## PC 58:10

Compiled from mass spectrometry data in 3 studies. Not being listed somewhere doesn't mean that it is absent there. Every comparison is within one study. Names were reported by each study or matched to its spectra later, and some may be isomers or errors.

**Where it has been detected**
basal ganglia (Mus musculus): 2 studies
cerebellum (Mus musculus): 2 studies
cerebral cortex (Mus musculus): 2 studies
hippocampus (Mus musculus): 2 studies
hypothalamus (Mus musculus): 2 studies
medulla (Mus musculus): 2 studies
midbrain (Mus musculus): 2 studies
olfactory bulb (Mus musculus): 2 studies
pons (Mus musculus): 2 studies
thalamus (Mus musculus): 2 studies
brain (Mus musculus): 1 study

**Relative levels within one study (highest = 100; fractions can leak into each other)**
Mus musculus: olfactory bulb 100, basal ganglia 85, midbrain 71, hippocampus 68, down to cerebellum 32

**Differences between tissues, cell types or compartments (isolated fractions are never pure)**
cerebellum vs cerebral cortex [brain regions of 92-week-old wild-type C57BL/6N mice]: 2.6-fold lower (n=16)